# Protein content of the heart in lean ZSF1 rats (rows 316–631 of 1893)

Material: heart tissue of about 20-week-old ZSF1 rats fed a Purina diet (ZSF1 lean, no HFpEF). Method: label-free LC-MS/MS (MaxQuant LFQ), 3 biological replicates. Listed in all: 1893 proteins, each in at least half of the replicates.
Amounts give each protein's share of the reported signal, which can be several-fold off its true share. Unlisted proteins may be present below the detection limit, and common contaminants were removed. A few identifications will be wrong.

| gene | name | share (%) |
| --- | --- | --- |
| Atp5mg | ATP synthase F(0) complex subunit g, mitochondrial | 0.035 |
| Ndufa4 |  | 0.034 |
| Mylk3 | Myosin light chain kinase 3 | 0.034 |
| Gmpr | GMP reductase 1 | 0.034 |
| Serpina3k | Serine protease inhibitor A3K | 0.034 |
| Adssl1 | Adenylosuccinate synthetase isozyme 1 | 0.034 |
| Cavin2 | Caveolae-associated protein 2 | 0.033 |
| Mpst | 3-mercaptopyruvate sulfurtransferase | 0.033 |
| Prdx1 | Peroxiredoxin-1 | 0.033 |
| Hspa4 | Heat shock 70 kDa protein 4 | 0.033 |
| Letm1 | Mitochondrial proton/calcium exchanger protein | 0.033 |
| Aldh5a1 | Succinate-semialdehyde dehydrogenase, mitochondrial | 0.033 |
| Tuba1b | Tubulin alpha-1B chain | 0.032 |
| Coq6 | Ubiquinone biosynthesis monooxygenase COQ6, mitochondrial | 0.032 |
| Timm44 | Mitochondrial import inner membrane translocase subunit TIM44 | 0.032 |
| Gstm2 | Glutathione S-transferase Mu 2 | 0.032 |
| Ahsg | Alpha-2-HS-glycoprotein | 0.032 |
| Ndufv2 | NADH dehydrogenase [ubiquinone] flavoprotein 2, mitochondrial | 0.032 |
| Atp5mc1/Atp5mc2/Atp5mc3 | ATP synthase F(0) complex subunit C1, mitochondrial | 0.032 |
| Bcat2 | Branched-chain-amino-acid aminotransferase, mitochondrial | 0.031 |
| Coq8a | Atypical kinase COQ8A, mitochondrial | 0.031 |
| Rps3 | Small ribosomal subunit protein uS3 | 0.031 |
| Hhatl | Hedgehog acyltransferase-like | 0.031 |
| A0A0G2JTW9 |  | 0.031 |
| Dysf | Dysferlin | 0.03 |
| Ywhah | 14-3-3 protein eta | 0.03 |
| Eef1g | Elongation factor 1-gamma | 0.03 |
| Aprt | Adenine phosphoribosyltransferase | 0.03 |
| Trap1 | Heat shock protein 75 kDa, mitochondrial | 0.03 |
| Blvrb |  | 0.029 |
| H2afx | Histone H2A | 0.029 |
| LOC100361144 |  | 0.029 |
| Capza2 | F-actin-capping protein subunit alpha-2 | 0.029 |
| H3-3b | Histone H3.3 | 0.029 |
| Mtch2 | Mitochondrial carrier 2 | 0.029 |
| Bckdhb | 2-oxoisovalerate dehydrogenase subunit beta, mitochondrial | 0.029 |
| Rtn4ip1 |  | 0.029 |
| Ccdc141 | Coiled-coil domain-containing protein 141 | 0.028 |
| Cdh2 | Cadherin-2 | 0.028 |
| Bsg | Basigin | 0.028 |
| Tmod1 | Tropomodulin-1 | 0.028 |
| Serpinh1 |  | 0.028 |
| Ndufa8 | NADH dehydrogenase [ubiquinone] 1 alpha subcomplex subunit 8 | 0.028 |
| Ablim1 | Actin-binding LIM protein 1 | 0.028 |
| Serpina3l | Serpin family A member 3N | 0.027 |
| Dnpep | Aspartyl aminopeptidase | 0.027 |
| Cox6a1 | Cytochrome c oxidase subunit 6A1, mitochondrial | 0.027 |
| Arhgdia | Rho GDP-dissociation inhibitor 1 | 0.027 |
| Ppp2r1a | Protein phosphatase 2 scaffold subunit A alpha | 0.027 |
| Hsd17b4 | Peroxisomal multifunctional enzyme type 2 | 0.027 |
| Cse1l | Exportin-2 | 0.027 |
| LOC685596 | Cytochrome b-c1 complex subunit 7 | 0.026 |
| Ppia | Peptidyl-prolyl cis-trans isomerase A | 0.026 |
| Cav1 | Caveolin-1 | 0.026 |
| Anxa3 | Annexin A3 | 0.026 |
| Hspa1b/Hspa1a | Heat shock 70 kDa protein 1B | 0.026 |
| Hagh | Hydroxyacylglutathione hydrolase, mitochondrial | 0.026 |
| Coq5 | 2-methoxy-6-polyprenyl-1,4-benzoquinol methylase, mitochondrial | 0.026 |
| Cct8 | T-complex protein 1 subunit theta | 0.026 |
| Grtp1 |  | 0.026 |
| Sdhc | Succinate dehydrogenase cytochrome b560 subunit, mitochondrial | 0.026 |
| Actn1 | Alpha-actinin-1 | 0.026 |
| Aldh7a1 | Alpha-aminoadipic semialdehyde dehydrogenase | 0.026 |
| Gcdh | Glutaryl-CoA dehydrogenase, mitochondrial | 0.026 |
| Cd36 | Platelet glycoprotein 4 | 0.026 |
| Chchd3 | Coiled-coil-helix-coiled-coil-helix domain containing 3 | 0.026 |
| Ehd4 | EH-domain containing 4 | 0.026 |
| Pdk1 | [Pyruvate dehydrogenase (acetyl-transferring)] kinase isozyme 1, mitochondrial | 0.025 |
| Atp1b1 | Sodium/potassium-transporting ATPase subunit beta-1 | 0.025 |
| Apool | MICOS complex subunit | 0.025 |
| Lgals1 | Galectin-1 | 0.025 |
| Sntb1 | Beta-1-syntrophin | 0.025 |
| Ada | Adenosine deaminase | 0.025 |
| Idh1 | Isocitrate dehydrogenase [NADP] cytoplasmic | 0.025 |
| Auh | Methylglutaconyl-CoA hydratase, mitochondrial | 0.025 |
| Afg3l2 | AFG3 like matrix AAA peptidase subunit 2 | 0.025 |
| Rpl3l | 60S ribosomal protein L3-like | 0.025 |
| Acta1 | Actin, alpha skeletal muscle | 0.025 |
| Atp5f1e | ATP synthase F(1) complex subunit epsilon, mitochondrial | 0.024 |
| Nrap | Nebulin-related anchoring protein | 0.024 |
| Ptgr1 | Prostaglandin reductase 1 | 0.024 |
| Lum | Lumican | 0.024 |
| Aco1 | Cytoplasmic aconitate hydratase | 0.024 |
| Cox6b1 | Cytochrome c oxidase subunit 6B1 | 0.024 |
| Ctsd | Cathepsin D | 0.024 |
| Gfm1 | Elongation factor G, mitochondrial | 0.024 |
| Pgam1 | Phosphoglycerate mutase 1 | 0.024 |
| Mug1 | Murinoglobulin-1 | 0.024 |
| Kif5b | Kinesin-1 heavy chain | 0.024 |
| Fermt2 | Fermitin family homolog 2 (Drosophila) | 0.024 |
| Gda | Guanine deaminase | 0.023 |
| Ak2 | Adenylate kinase 2, mitochondrial | 0.023 |
| Gsn | Gelsolin | 0.023 |
| Vwa8 | von Willebrand factor A domain-containing protein 8 | 0.022 |
| Eef1a1 | Elongation factor 1-alpha 1 | 0.022 |
| Ndufa5 | NADH dehydrogenase [ubiquinone] 1 alpha subcomplex subunit 5 | 0.022 |
| Ndufs6 | NADH dehydrogenase [ubiquinone] iron-sulfur protein 6, mitochondrial | 0.022 |
| Mgst3 | Microsomal glutathione S-transferase 3 | 0.022 |
| Pdk2 | [Pyruvate dehydrogenase (acetyl-transferring)] kinase isozyme 2, mitochondrial | 0.022 |
| Col1a2 | Collagen alpha-2(I) chain | 0.022 |
| Mlycd | Malonyl-CoA decarboxylase, mitochondrial | 0.022 |
| Nit2 | Omega-amidase NIT2 | 0.022 |
| Speg | Striated muscle-specific serine/threonine-protein kinase | 0.022 |
| Rmdn1 | Regulator of microtubule dynamics protein 1 | 0.021 |
| Pgm5 | Phosphoglucomutase-like protein 5 | 0.021 |
| Eif4a1 | RNA helicase | 0.021 |
| Gys1 | Glycogen [starch] synthase, muscle | 0.021 |
| Tst | Thiosulfate sulfurtransferase | 0.021 |
| Atp5pf | ATP synthase peripheral stalk subunit F6, mitochondrial | 0.021 |
| Cct2 | T-complex protein 1 subunit beta | 0.021 |
| Capzb | F-actin-capping protein subunit beta | 0.021 |
| Ndufa6 | NADH dehydrogenase [ubiquinone] 1 alpha subcomplex subunit 6 | 0.021 |
| Ppa2 | inorganic diphosphatase | 0.021 |
| Calr | Calreticulin | 0.02 |
| C1qbp | Complement component 1 Q subcomponent-binding protein, mitochondrial | 0.02 |
| Gnb1 | Guanine nucleotide-binding protein G(I)/G(S)/G(T) subunit beta-1 | 0.02 |
| Cmya5 | Cardiomyopathy-associated protein 5 | 0.02 |
| A0A0G2K8Q8 |  | 0.02 |
| Fth1 | Ferritin heavy chain | 0.02 |
| Rpl8 | Large ribosomal subunit protein uL2 | 0.02 |
| Nexn | Nexilin | 0.02 |
| Atp5me | ATP synthase F(0) complex subunit e, mitochondrial | 0.02 |
| Gdi1 | Rab GDP dissociation inhibitor alpha | 0.02 |
| Hnrnpa3 | Heterogeneous nuclear ribonucleoprotein A3 | 0.02 |
| Vps35 | Vacuolar protein sorting-associated protein 35 | 0.02 |
| Ppp1r12b | Protein phosphatase 1 regulatory subunit | 0.019 |
| Kyat3 | Kynurenine--oxoglutarate transaminase 3 | 0.019 |
| Hmgcl | Hydroxymethylglutaryl-CoA lyase, mitochondrial | 0.019 |
| Vars1 | Valine--tRNA ligase | 0.019 |
| Cmbl | Carboxymethylenebutenolidase homolog | 0.019 |
| Mt-atp8 | ATP synthase F(0) complex subunit 8 | 0.019 |
| Anxa11 | Annexin | 0.019 |
| Acsf3 | Acyl-CoA synthetase family member 3 | 0.019 |
| Ak3 | GTP:AMP phosphotransferase AK3, mitochondrial | 0.019 |
| Rpl4 | Large ribosomal subunit protein uL4 | 0.019 |
| Lama4 | Laminin subunit alpha-4 | 0.019 |
| Adh5 | Alcohol dehydrogenase class-3 | 0.019 |
| Akr1c15 | Aldo-keto reductase family 1 member C15 | 0.019 |
| Nampt | Nicotinamide phosphoribosyltransferase | 0.018 |
| Lmnb1 | Lamin-B1 | 0.018 |
| Prkar2a | cAMP-dependent protein kinase type II-alpha regulatory subunit | 0.018 |
| Dnm1l | Dynamin-1-like protein | 0.018 |
| Ahcy | Adenosylhomocysteinase | 0.018 |
| Ndufs8 | NADH dehydrogenase [ubiquinone] iron-sulfur protein 8, mitochondrial | 0.018 |
| Phpt1 |  | 0.018 |
| Col15a1 | Collagen alpha-1(XV) chain | 0.018 |
| Gyg1 | Glycogenin-1 | 0.018 |
| Tubb5 | Tubulin beta-5 chain | 0.018 |
| Serpinb6 |  | 0.018 |
| Dguok | Deoxyguanosine kinase | 0.018 |
| Rplp0 | Large ribosomal subunit protein uL10 | 0.018 |
| Mybbp1a | Myb-binding protein 1A | 0.018 |
| Eif3a | Eukaryotic translation initiation factor 3 subunit A | 0.018 |
| Pc | Pyruvate carboxylase, mitochondrial | 0.017 |
| Serpinc1 | Antithrombin-III | 0.017 |
| Ddt | D-dopachrome decarboxylase | 0.017 |
| Rpl7a | Large ribosomal subunit protein eL8 | 0.017 |
| Cavin4 | Caveolae-associated protein 4 | 0.017 |
| Pabpc4 | Polyadenylate-binding protein | 0.017 |
| Ndufa2 | NADH dehydrogenase [ubiquinone] 1 alpha subcomplex subunit 2 | 0.017 |
| Cyb5r3 | NADH-cytochrome b5 reductase 3 | 0.017 |
| Ndufb8 | NADH dehydrogenase [ubiquinone] 1 beta subcomplex subunit 8, mitochondrial | 0.017 |
| Itga7 | Integrin alpha-7 | 0.017 |
| Spta1 | Spectrin alpha chain, erythrocytic 1 | 0.017 |
| Hp | Haptoglobin | 0.017 |
| Rpl6 | Large ribosomal subunit protein eL6 | 0.017 |
| Hspb7 | Heat shock protein beta-7 | 0.017 |
| Hnrnpk | Heterogeneous nuclear ribonucleoprotein K | 0.017 |
| Gbe1 | 1,4-alpha-glucan branching enzyme | 0.017 |
| Ywhaz | 14-3-3 protein zeta/delta | 0.017 |
| Twf2 | Twinfilin actin-binding protein 2 | 0.017 |
| Hbb-b1 | Globin a1 | 0.017 |
| Lap3 | Cytosol aminopeptidase | 0.017 |
| Esd | S-formylglutathione hydrolase | 0.016 |
| Acad8 | Acyl-CoA dehydrogenase family, member 8 | 0.016 |
| Stip1 | Stress-induced-phosphoprotein 1 | 0.016 |
| Ndufb10 | NADH dehydrogenase [ubiquinone] 1 beta subcomplex subunit 10 | 0.016 |
| Pdp1 | [Pyruvate dehydrogenase [acetyl-transferring]]-phosphatase 1, mitochondrial | 0.016 |
| Cct3 | T-complex protein 1 subunit gamma | 0.016 |
| Rpl15 | Large ribosomal subunit protein eL15 | 0.016 |
| Rack1 | Small ribosomal subunit protein RACK1 | 0.016 |
| Psmd2 | 26S proteasome non-ATPase regulatory subunit 2 | 0.016 |
| Ptgr2 | Prostaglandin reductase 2 | 0.016 |
| Gpd1l | Glycerol-3-phosphate dehydrogenase | 0.016 |
| Acot9 | Acyl-CoA thioesterase 9 | 0.016 |
| Xirp2 | Xin actin-binding repeat-containing protein 2 | 0.016 |
| Cfl2 | Cofilin 2 | 0.016 |
| LOC683884 | Acyl carrier protein | 0.016 |
| Pdpr | Pyruvate dehydrogenase phosphatase regulatory subunit, mitochondrial | 0.016 |
| Pmpca | Mitochondrial-processing peptidase subunit alpha | 0.016 |
| Ctnnb1 | Catenin beta-1 | 0.016 |
| Cand2 | Cullin-associated NEDD8-dissociated protein 2 | 0.016 |
| Fn1 | Fibronectin | 0.015 |
| Eef1d | Elongation factor 1-delta | 0.015 |
| Itih4 | Inter-alpha-trypsin inhibitor heavy chain 4 | 0.015 |
| H1-0 | Histone H1.0 | 0.015 |
| Dnaja3 | DnaJ heat shock protein family (Hsp40) member A3 | 0.015 |
| Cap2 | Adenylyl cyclase-associated protein 2 | 0.015 |
| Serpina3n | Serine protease inhibitor A3N | 0.015 |
| Glo1 | Lactoylglutathione lyase | 0.015 |
| Prkaca | cAMP-dependent protein kinase catalytic subunit alpha | 0.015 |
| Lrba | Lipopolysaccharide-responsive and beige-like anchor protein | 0.015 |
| Rtn4 | Reticulon-4 | 0.015 |
| Rps4x | Small ribosomal subunit protein eS4 | 0.015 |
| Clic4 | Chloride intracellular channel protein 4 | 0.015 |
| Rpl5 | Large ribosomal subunit protein uL18 | 0.015 |
| L2hgdh | L-2-hydroxyglutarate dehydrogenase, mitochondrial | 0.015 |
| Cct6a | T-complex protein 1 subunit zeta | 0.015 |
| Tpm4 | Tropomyosin alpha-4 chain | 0.015 |
| Jph2 | Junctophilin-2 | 0.015 |
| Acox1 | Peroxisomal acyl-coenzyme A oxidase 1 | 0.015 |
| Rpl13a | Large ribosomal subunit protein uL13 | 0.015 |
| Clybl | Citramalyl-CoA lyase, mitochondrial | 0.015 |
| Rps8 | Small ribosomal subunit protein eS8 | 0.015 |
| Qdpr | Dihydropteridine reductase | 0.015 |
| Cox6a2 | Cytochrome c oxidase subunit 6A2, mitochondrial | 0.015 |
| Ola1 | Obg-like ATPase 1 | 0.014 |
| Rab10 | small monomeric GTPase | 0.014 |
| Acadsb | Short/branched chain specific acyl-CoA dehydrogenase, mitochondrial | 0.014 |
| Fahd2a | Oxaloacetate tautomerase Fahd2a, mitochondrial | 0.014 |
| Arpc2 | Actin-related protein 2/3 complex subunit 2 | 0.014 |
| Rap1a | Ras-related protein Rap-1A | 0.014 |
| Cct7 | T-complex protein 1 subunit eta | 0.014 |
| Cct5 | T-complex protein 1 subunit epsilon | 0.014 |
| Synm | Synemin | 0.014 |
| Ndufb9 | NADH dehydrogenase [ubiquinone] 1 beta subcomplex subunit 9 | 0.014 |
| Pnpt1 | Polyribonucleotide nucleotidyltransferase 1, mitochondrial | 0.014 |
| Dag1 | Dystroglycan 1 | 0.014 |
| Cct4 | T-complex protein 1 subunit delta | 0.014 |
| Echdc2 | Enoyl CoA hydratase domain containing 2 | 0.014 |
| Psma3 | Proteasome subunit alpha type-3 | 0.014 |
| Fam210a | Protein FAM210A | 0.014 |
| Ddx3y |  | 0.014 |
| Klhl41 | Kelch-like protein 41 | 0.014 |
| Canx | Calnexin | 0.014 |
| Arf1/Arf3/Arf2 | ADP-ribosylation factor 1 | 0.014 |
| Lamp2 | Lysosome-associated membrane glycoprotein 2 | 0.014 |
| Hnrnpu | Heterogeneous nuclear ribonucleoprotein U | 0.014 |
| Psmd3 |  | 0.014 |
| Psmb5 | Proteasome subunit beta type-5 | 0.014 |
| Lama5 | Laminin subunit alpha-5 | 0.014 |
| Ank2 | Ankyrin 2 | 0.014 |
| Psma7 | Proteasome subunit alpha type-7 | 0.014 |
| Tagln | Transgelin | 0.014 |
| Mrps36 |  | 0.014 |
| Mthfd1 | C-1-tetrahydrofolate synthase, cytoplasmic | 0.013 |
| Mt-nd5 | NADH-ubiquinone oxidoreductase chain 5 | 0.013 |
| Maob | Amine oxidase [flavin-containing] B | 0.013 |
| Dars1 | Aspartate--tRNA ligase, cytoplasmic | 0.013 |
| Psma6 | Proteasome subunit alpha type-6 | 0.013 |
| Cox8b | Cytochrome c oxidase subunit 8B, mitochondrial | 0.013 |
| Unc45b | Protein unc-45 homolog B | 0.013 |
| Tpp2 | Tripeptidyl-peptidase 2 | 0.013 |
| Lmod2 | Leiomodin-2 | 0.013 |
| Mlip | Muscular LMNA-interacting protein | 0.013 |
| Kng1l1 | T-kininogen 2 | 0.013 |
| Atp6v1a | V-type proton ATPase catalytic subunit A | 0.013 |
| Kpnb1 | Importin subunit beta-1 | 0.013 |
| Pecr | Peroxisomal trans-2-enoyl-CoA reductase | 0.013 |
| Mt-co1 | Cytochrome c oxidase subunit 1 | 0.013 |
| Usp5 | Ubiquitin carboxyl-terminal hydrolase | 0.013 |
| Bgn | Biglycan | 0.013 |
| Rpl26 | Large ribosomal subunit protein uL24 | 0.013 |
| Tcp1 | T-complex protein 1 subunit alpha | 0.013 |
| Flot1 | Flotillin-1 | 0.013 |
| Rab1b | Ras-related protein Rab-1B | 0.013 |
| Gstp1 | Glutathione S-transferase P | 0.013 |
| Snta1 | Alpha-1-syntrophin | 0.012 |
| Hk2 | Hexokinase-2 | 0.012 |
| Suox | Sulfite oxidase, mitochondrial | 0.012 |
| Aldh1a1 | Aldehyde dehydrogenase 1A1 | 0.012 |
| Acad10 | Acyl-CoA dehydrogenase family, member 10 | 0.012 |
| Cp | Ceruloplasmin | 0.012 |
| Bpnt1 | 3'(2'),5'-bisphosphate nucleotidase 1 | 0.012 |
| Arpc5l | Actin-related protein 2/3 complex subunit 5-like protein | 0.012 |
| Fkbp3 | Peptidyl-prolyl cis-trans isomerase | 0.012 |
| Oat | Ornithine aminotransferase, mitochondrial | 0.012 |
| Plg | Plasminogen | 0.012 |
| Ran/Rasl2-9 | GTP-binding nuclear protein Ran | 0.012 |
| Rps16 | Small ribosomal subunit protein uS9 | 0.012 |
| Ddb1 | DNA damage-binding protein 1 | 0.012 |
| Tpt1 | Translationally-controlled tumor protein | 0.012 |
| Sh3bgr | SH3 domain-binding glutamic acid-rich-like protein | 0.012 |
| Rps11 | Small ribosomal subunit protein uS17 | 0.012 |
| Sgca | Sarcoglycan, alpha | 0.012 |
| Ndufb4 | NADH dehydrogenase [ubiquinone] 1 beta subcomplex subunit 4 | 0.012 |
| Synpo2l | Synaptopodin 2-like | 0.011 |
| Psma5 | Proteasome subunit alpha type-5 | 0.011 |
| Perm1 | PPARGC1 and ESRR induced regulator, muscle 1 | 0.011 |
| Mtfp1 |  | 0.011 |
| Pgd | 6-phosphogluconate dehydrogenase, decarboxylating | 0.011 |
| Txn | Thioredoxin | 0.011 |
| Pcmt1 | Protein-L-isoaspartate(D-aspartate) O-methyltransferase | 0.011 |
| Nfs1 | Cysteine desulfurase | 0.011 |
| Palmd | Palmdelphin | 0.011 |
| Sptb | Spectrin beta chain | 0.011 |
| Dnaja2 | DnaJ homolog subfamily A member 2 | 0.011 |
| Psmd1 | 26S proteasome non-ATPase regulatory subunit 1 | 0.011 |
| Rps7 | Small ribosomal subunit protein eS7 | 0.011 |
| Rps3a | Small ribosomal subunit protein eS1 | 0.011 |
| Slmap | Sarcolemmal membrane-associated protein | 0.011 |
| Rpl28 | Large ribosomal subunit protein eL28 | 0.011 |
| Rab11b/Rab11a | Ras-related protein Rab-11B | 0.011 |
| Reep5 | Receptor expression-enhancing protein 5 | 0.011 |
| Capn2 | Calpain-2 catalytic subunit | 0.011 |
| Acacb | acetyl-CoA carboxylase | 0.011 |
| P01835 | Ig kappa chain C region, B allele | 0.011 |
| Sccpdh | Saccharopine dehydrogenase-like oxidoreductase | 0.011 |
| Myh14 | Myosin heavy chain 14 | 0.011 |
| Scp2 | Sterol carrier protein 2 | 0.011 |
| Ppib | Peptidyl-prolyl cis-trans isomerase B | 0.011 |
| Grpel1 | GrpE protein homolog 1, mitochondrial | 0.011 |
| Slc4a1 | Band 3 anion transport protein | 0.011 |
| Map1a | Microtubule-associated protein 1A | 0.011 |
| Hnrnph1 | Heterogeneous nuclear ribonucleoprotein H | 0.011 |
| Akr7a2 | Aflatoxin B1 aldehyde reductase member 2 | 0.011 |